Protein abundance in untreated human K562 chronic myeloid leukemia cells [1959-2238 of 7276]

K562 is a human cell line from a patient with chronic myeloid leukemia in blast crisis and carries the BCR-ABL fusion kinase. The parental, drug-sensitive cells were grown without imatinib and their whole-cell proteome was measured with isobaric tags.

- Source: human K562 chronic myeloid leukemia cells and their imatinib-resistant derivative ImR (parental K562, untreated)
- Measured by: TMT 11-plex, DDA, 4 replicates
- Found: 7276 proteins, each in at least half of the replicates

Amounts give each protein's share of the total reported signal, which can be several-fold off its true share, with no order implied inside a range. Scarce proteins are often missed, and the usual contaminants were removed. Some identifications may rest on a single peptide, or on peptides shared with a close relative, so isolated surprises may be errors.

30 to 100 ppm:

| Gene name | Description |
| --- | --- |
| AACS | Acetoacetyl-CoA synthetase |
| AAK1 | AP2-associated protein kinase 1 |
| AATF | Protein AATF |
| ABCD3 | ATP-binding cassette sub-family D member 3 |
| ABCF3 | ATP-binding cassette sub-family F member 3 |
| ABHD16A | Phosphatidylserine lipase ABHD16A |
| ACP1 | Low molecular weight phosphotyrosine protein phosphatase |
| ACSS2 | Acetyl-coenzyme A synthetase, cytoplasmic |
| AGO2 | Protein argonaute-2 |
| AHCTF1 | Protein ELYS |
| ALDH1B1 | Aldehyde dehydrogenase X, mitochondrial |
| ANKMY2 | Ankyrin repeat and MYND domain-containing protein 2 |
| APOBEC3C | DNA dC->dU-editing enzyme APOBEC-3C |
| APOE | Apolipoprotein E |
| APOOL | MICOS complex subunit MIC27 |
| AQR | RNA helicase aquarius |
| ARAP1 | Arf-GAP with Rho-GAP domain, ANK repeat and PH domain-containing protein 1 |
| ARID1A | AT-rich interactive domain-containing protein 1A |
| ARL8B | ADP-ribosylation factor-like protein 8B |
| ARRB1 | Beta-arrestin-1 |
| ASCC3 | Activating signal cointegrator 1 complex subunit 3 |
| ATG3 | Ubiquitin-like-conjugating enzyme ATG3 |
| ATL2 | Atlastin-2 |
| ATP6V1H | V-type proton ATPase subunit H |
| ATXN2 | Ataxin-2 |
| BCR | Breakpoint cluster region protein |
| BMP2K | BMP-2-inducible protein kinase |
| BMS1 | Ribosome biogenesis protein BMS1 homolog |
| BOLA2 | BolA-like protein 2 |
| BPNT1 | 3'(2'),5'-bisphosphate nucleotidase 1 |
| BPNT2 | Golgi-resident adenosine 3',5'-bisphosphate 3'-phosphatase |
| BRAP | BRCA1-associated protein |
| BRD4 | Bromodomain-containing protein 4 |
| BUD23 | 18S rRNA (guanine-N(7))-methyltransferase |
| CALCOCO2 | Calcium-binding and coiled-coil domain-containing protein 2 |
| CAPN15 | Calpain-15 |
| CAPNS1 | Calpain small subunit 1 |
| CD47 | Leukocyte surface antigen CD47 |
| CDC16 | Cell division cycle protein 16 homolog |
| CDC27 | Cell division cycle protein 27 homolog |
| CDC7 | Cell division cycle 7-related protein kinase |
| CDK5RAP3 | CDK5 regulatory subunit-associated protein 3 |
| CENPF | Centromere protein F |
| CENPV | Centromere protein V |
| CEP170 | Centrosomal protein of 170 kDa |
| CHCHD2 | Coiled-coil-helix-coiled-coil-helix domain-containing protein 2 |
| CHCHD4 | Mitochondrial intermembrane space import and assembly protein 40 |
| CHD1L | Chromodomain-helicase-DNA-binding protein 1-like |
| CKAP2 | Cytoskeleton-associated protein 2 |
| CLASP1 | CLIP-associating protein 1 |
| CLN5 | Bis(monoacylglycero)phosphate synthase CLN5 |
| CLPB | Mitochondrial disaggregase |
| CMTR1 | Cap-specific mRNA (nucleoside-2'-O-)-methyltransferase 1 |
| CNOT1 | CCR4-NOT transcription complex subunit 1 |
| COIL | Coilin |
| CPD | Carboxypeptidase D |
| CRNKL1 | Crooked neck-like protein 1 |
| CSTB | Cystatin-B |
| CTSA | Lysosomal protective protein |
| CYBA | Cytochrome b-245 light chain |
| DCAF7 | DDB1- and CUL4-associated factor 7 |
| DCAF8 | DDB1- and CUL4-associated factor 8 |
| DDX47 | Probable ATP-dependent RNA helicase DDX47 |
| DDX56 | Probable ATP-dependent RNA helicase DDX56 |
| DHODH | Dihydroorotate dehydrogenase (quinone), mitochondrial |
| DHX29 | ATP-dependent RNA helicase DHX29 |
| DIP2B | Disco-interacting protein 2 homolog B |
| DLG1 | Disks large homolog 1 |
| DNAJA3 | DnaJ homolog subfamily A member 3, mitochondrial |
| DOCK2 | Dedicator of cytokinesis protein 2 |
| DTD1 | D-aminoacyl-tRNA deacylase 1 |
| DYM | Dymeclin |
| EDC3 | Enhancer of mRNA-decapping protein 3 |
| EEF2K | Eukaryotic elongation factor 2 kinase |
| EHMT1 | Histone-lysine N-methyltransferase EHMT1 |
| EIF4A2 | Eukaryotic initiation factor 4A-II |
| ELP2 | Elongator complex protein 2 |
| EMC8 | ER membrane protein complex subunit 8 |
| EMP3 | Epithelial membrane protein 3 |
| ENO2 | Gamma-enolase |
| ENSA | Alpha-endosulfine |
| EPHX1 | Epoxide hydrolase 1 |
| ERAL1 | GTPase Era, mitochondrial |
| ERAP1 | Endoplasmic reticulum aminopeptidase 1 |
| ERCC2 | General transcription and DNA repair factor IIH helicase subunit XPD |
| ERGIC3 | Endoplasmic reticulum-Golgi intermediate compartment protein 3 |
| FADS1 | Acyl-CoA (8-3)-desaturase |
| FAM20B | Glycosaminoglycan xylosylkinase |
| FANCD2 | Fanconi anemia group D2 protein |
| FCHSD1 | F-BAR and double SH3 domains protein 1 |
| FDFT1 | Squalene synthase |
| FLII | Protein flightless-1 homolog |
| FSAF1 | 40S small subunit processome assembly factor 1 |
| GEMIN4 | Gem-associated protein 4 |
| GIGYF2 | GRB10-interacting GYF protein 2 |
| GLYR1 | Cytokine-like nuclear factor N-PAC |
| GMNN | Geminin |
| GMPR2 | GMP reductase 2 |
| GRWD1 | Glutamate-rich WD repeat-containing protein 1 |
| GSK3A | Glycogen synthase kinase-3 alpha |
| GSS | Glutathione synthetase |
| HAT1 | Histone acetyltransferase type B catalytic subunit |
| HAUS4 | HAUS augmin-like complex subunit 4 |
| HCCS | Holocytochrome c-type synthase |
| HEBP2 | Heme-binding protein 2 |
| HEXIM1 | Protein HEXIM1 |
| HGS | Hepatocyte growth factor-regulated tyrosine kinase substrate |
| HMGB3 | High mobility group protein B3 |
| HTRA2 | Serine protease HTRA2, mitochondrial |
| IDH3G | Isocitrate dehydrogenase [NAD] subunit gamma, mitochondrial |
| IK | Protein Red |
| IMPA1 | Inositol monophosphatase 1 |
| INTS14 | Integrator complex subunit 14 |
| IPO8 | Importin-8 |
| KIAA1143 | Uncharacterized protein KIAA1143 |
| KIF20B | Kinesin-like protein KIF20B |
| KMT2C | Histone-lysine N-methyltransferase 2C |
| KRR1 | KRR1 small subunit processome component homolog |
| LARP4 | La-related protein 4 |
| LIG3 | DNA ligase 3 |
| LSM7 | U6 snRNA-associated Sm-like protein LSm7 |
| LSR | Lipolysis-stimulated lipoprotein receptor |
| MAD1L1 | Mitotic spindle assembly checkpoint protein MAD1 |
| MAGEC2 | Melanoma-associated antigen C2 |
| MAP1B | Microtubule-associated protein 1B |
| MEMO1 | Protein MEMO1 |
| METTL3 | N(6)-adenosine-methyltransferase catalytic subunit METTL3 |
| MKRN2 | E3 ubiquitin-protein ligase makorin-2 |
| MLH1 | DNA mismatch repair protein Mlh1 |
| MOB1B | MOB kinase activator 1B |
| MPDU1 | Mannose-P-dolichol utilization defect 1 protein |
| MPHOSPH10 | U3 small nucleolar ribonucleoprotein protein MPP10 |
| MRM3 | rRNA methyltransferase 3, mitochondrial |
| MRPL1 | Large ribosomal subunit protein uL1m |
| MRPL2 | Large ribosomal subunit protein uL2m |
| MRPL24 | Large ribosomal subunit protein uL24m |
| MRPL43 | Large ribosomal subunit protein mL43 |
| MRPL9 | Large ribosomal subunit protein bL9m |
| MRPS12 | Small ribosomal subunit protein uS12m |
| MRPS18B | Small ribosomal subunit protein mS40 |
| MRPS31 | Small ribosomal subunit protein mS31 |
| MRPS35 | Small ribosomal subunit protein mS35 |
| MRPS9 | Small ribosomal subunit protein uS9m |
| MRTFB | Myocardin-related transcription factor B |
| MSTO1 | Protein misato homolog 1 |
| MT2A | Metallothionein-2 |
| MTCH1 | Mitochondrial carrier homolog 1 |
| MYL6 | Myosin light polypeptide 6 |
| NBN | Nibrin |
| NDRG2 | Protein NDRG2 |
| NDUFS3 | NADH dehydrogenase [ubiquinone] iron-sulfur protein 3, mitochondrial |
| NECAP2 | Adaptin ear-binding coat-associated protein 2 |
| NIBAN2 | Protein Niban 2 |
| NIP7 | 60S ribosome subunit biogenesis protein NIP7 homolog |
| NMI | N-myc-interactor |
| NOL7 | U3 small nucleolar RNA-associated protein NOL7 |
| NOSIP | Nitric oxide synthase-interacting protein |
| NSDHL | Sterol-4-alpha-carboxylate 3-dehydrogenase, decarboxylating |
| NSRP1 | Nuclear speckle splicing regulatory protein 1 |
| NUFIP2 | FMR1-interacting protein NUFIP2 |
| NUP54 | Nucleoporin p54 |
| NUP58 | Nucleoporin p58/p45 |
| NUSAP1 | Nucleolar and spindle-associated protein 1 |
| NXF1 | Nuclear RNA export factor 1 |
| OGA | Protein O-GlcNAcase |
| ORC5 | Origin recognition complex subunit 5 |
| OSBPL8 | Oxysterol-binding protein-related protein 8 |
| OSBPL9 | Oxysterol-binding protein-related protein 9 |
| PAPOLA | Poly(A) polymerase alpha |
| PARVB | Beta-parvin |
| PCF11 | Pre-mRNA cleavage complex 2 protein Pcf11 |
| PCTP | Phosphatidylcholine transfer protein |
| PDCD4 | Programmed cell death protein 4 |
| PDHX | Pyruvate dehydrogenase protein X component, mitochondrial |
| PDS5B | Sister chromatid cohesion protein PDS5 homolog B |
| PGRMC2 | Membrane-associated progesterone receptor component 2 |
| PIK3CG | Phosphatidylinositol 4,5-bisphosphate 3-kinase catalytic subunit gamma isoform |
| PITRM1 | Presequence protease, mitochondrial |
| PKP3 | Plakophilin-3 |
| PLEKHF2 | Pleckstrin homology domain-containing family F member 2 |
| PLOD3 | Multifunctional procollagen lysine hydroxylase and glycosyltransferase LH3 |
| PML | Protein PML |
| POLA1 | DNA polymerase alpha catalytic subunit |
| POLR2C | DNA-directed RNA polymerase II subunit RPB3 |
| POLR2E | DNA-directed RNA polymerases I, II, and III subunit RPABC1 |
| PPIG | Peptidyl-prolyl cis-trans isomerase G |
| PPIL6 | Probable inactive peptidyl-prolyl cis-trans isomerase-like 6 |
| PPIP5K2 | Inositol hexakisphosphate and diphosphoinositol-pentakisphosphate kinase 2 |
| PPP1R2 | Protein phosphatase inhibitor 2 |
| PPP2R5D | Serine/threonine-protein phosphatase 2A 56 kDa regulatory subunit delta isoform |
| PPT1 | Palmitoyl-protein thioesterase 1 |
| PQBP1 | Polyglutamine-binding protein 1 |
| PRKRA | Interferon-inducible double-stranded RNA-dependent protein kinase activator A |
| PSMB8 | Proteasome subunit beta type-8 |
| PSMG2 | Proteasome assembly chaperone 2 |
| PTGFRN | Prostaglandin F2 receptor negative regulator |
| PYGB | Glycogen phosphorylase, brain form |
| RAB5C | Ras-related protein Rab-5C |
| RAB8A | Ras-related protein Rab-8A |
| RAD21 | Double-strand-break repair protein rad21 homolog |
| RALA | Ras-related protein Ral-A |
| RALB | Ras-related protein Ral-B |
| RALYL | RNA-binding Raly-like protein |
| RANBP9 | Ran-binding protein 9 |
| RB1 | Retinoblastoma-associated protein |
| RBM27 | RNA-binding protein 27 |
| RBX1 | E3 ubiquitin-protein ligase RBX1 |
| RCL1 | RNA 3'-terminal phosphate cyclase-like protein |
| RCSD1 | CapZ-interacting protein |
| RIC8A | Chaperone Ric-8A |
| RIOK1 | Serine/threonine-protein kinase RIO1 |
| RMDN1 | Regulator of microtubule dynamics protein 1 |
| RNF123 | E3 ubiquitin-protein ligase RNF123 |
| RNF2 | E3 ubiquitin-protein ligase RING2 |
| RNF20 | E3 ubiquitin-protein ligase BRE1A |
| ROMO1 | Reactive oxygen species modulator 1 |
| RPS27L | Ribosomal protein eS27-like |
| SAP30BP | SAP30-binding protein |
| SCAMP2 | Secretory carrier-associated membrane protein 2 |
| SCCPDH | Saccharopine dehydrogenase-like oxidoreductase |
| SCFD1 | Sec1 family domain-containing protein 1 |
| SEC16A | Protein transport protein Sec16A |
| SEC23A | Protein transport protein Sec23A |
| SEC24A | Protein transport protein Sec24A |
| SHTN1 | Shootin-1 |
| SIN3A | Paired amphipathic helix protein Sin3a |
| SIRT1 | NAD-dependent protein deacetylase sirtuin-1 |
| SLC1A4 | Neutral amino acid transporter A |
| SLC25A11 | Mitochondrial 2-oxoglutarate/malate carrier protein |
| SLC40A1 | Ferroportin |
| SMNDC1 | Survival of motor neuron-related-splicing factor 30 |
| SMYD5 | Protein-lysine N-trimethyltransferase SMYD5 |
| SNCG | Gamma-synuclein |
| SNRPA | U1 small nuclear ribonucleoprotein A |
| SNX12 | Sorting nexin-12 |
| STAT2 | Signal transducer and activator of transcription 2 |
| STOM | Stomatin |
| STX3 | Syntaxin-3 |
| STXBP3 | Syntaxin-binding protein 3 |
| SUPV3L1 | ATP-dependent RNA helicase SUPV3L1, mitochondrial |
| SURF6 | Surfeit locus protein 6 |
| TBL2 | Transducin beta-like protein 2 |
| TGFB1 | Transforming growth factor beta-1 proprotein |
| THOC6 | THO complex subunit 6 |
| THUMPD3 | tRNA (guanine(6)-N(2))-methyltransferase THUMP3 |
| TIAL1 | Nucleolysin TIAR |
| TIMP1 | Metalloproteinase inhibitor 1 |
| TJP2 | Tight junction protein 2 |
| TM9SF3 | Transmembrane 9 superfamily member 3 |
| TMA16 | Translation machinery-associated protein 16 |
| TMED4 | Transmembrane emp24 domain-containing protein 4 |
| TMEM63B | Mechanosensitive cation channel TMEM63B |
| TMOD1 | Tropomodulin-1 |
| TMX3 | Protein disulfide-isomerase TMX3 |
| TRIM21 | E3 ubiquitin-protein ligase TRIM21 |
| TRIP10 | Cdc42-interacting protein 4 |
| TRMT1 | tRNA (guanine(26)-N(2))-dimethyltransferase |
| TSFM | Elongation factor Ts, mitochondrial |
| TTC27 | Tetratricopeptide repeat protein 27 |
| TTC4 | Tetratricopeptide repeat protein 4 |
| TUBA8 | Tubulin alpha-8 chain |
| TUBGCP2 | Gamma-tubulin complex component 2 |
| TXNDC9 | Thioredoxin domain-containing protein 9 |
| UBE4A | Ubiquitin conjugation factor E4 A |
| UBXN7 | UBX domain-containing protein 7 |
| UMPS | Uridine 5'-monophosphate synthase |
| USP4 | Ubiquitin carboxyl-terminal hydrolase 4 |
| USP47 | Ubiquitin carboxyl-terminal hydrolase 47 |
| UTP4 | U3 small nucleolar RNA-associated protein 4 homolog |
| WASHC5 | WASH complex subunit 5 |
| WDR26 | WD repeat-containing protein 26 |
| WDR46 | WD repeat-containing protein 46 |
| WDR70 | WD repeat-containing protein 70 |
| XK | Endoplasmic reticulum membrane adapter protein XK |
| YME1L1 | ATP-dependent zinc metalloprotease YME1L1 |
| YWHAQ | 14-3-3 protein theta |
| ZC3H11A | Zinc finger CCCH domain-containing protein 11A |
| ZCCHC3 | Zinc finger CCHC domain-containing protein 3 |
| ZFR | Zinc finger RNA-binding protein |
| ZMIZ1 | Zinc finger MIZ domain-containing protein 1 |